Caenorhabditis elegans trpp-6 (TRansport Protein Particle)

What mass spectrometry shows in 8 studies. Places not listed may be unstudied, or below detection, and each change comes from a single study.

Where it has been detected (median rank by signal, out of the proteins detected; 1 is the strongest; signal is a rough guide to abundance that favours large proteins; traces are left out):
- young adult	no. 2100 of 5400 (1 study)
- whole organism	no. 1900 of 4200 (2 studies, 1300 to 2600)
- whole body	no. 2800 of 5100 (2 studies, 2000 to 3600)
- whole animal	no. 3200 of 5200 (2 studies, 2700 to 3700)

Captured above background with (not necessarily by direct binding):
- Hsp16.2 pull-down vs pre-immune serum control, at 20 °C — antiserum co-immunoprecipitations from lysate of mixed-stage Caenorhabditis elegans worms — 3× (n=3)
- Hsp16.2 pull-down vs pre-immune serum control, at 37 °C — antiserum co-immunoprecipitations from lysate of mixed-stage Caenorhabditis elegans worms — quantified only in Hsp16.2 37 °C (n=3)